== phospholipase A1 (Tb927.1.4830), Trypanosoma brucei ==

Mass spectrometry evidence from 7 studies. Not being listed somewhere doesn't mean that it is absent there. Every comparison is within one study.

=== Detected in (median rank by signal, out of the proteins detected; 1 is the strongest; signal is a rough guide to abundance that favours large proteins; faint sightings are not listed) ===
- bloodstream-form parasites (Trypanosoma brucei brucei with Mus musculus) — rank 430 of 5300 (1 study)
- bloodstream form — rank 430 of 3900 (1 study)
- cultured cells — rank 700 of 3600 (5 studies, 460 to 1500)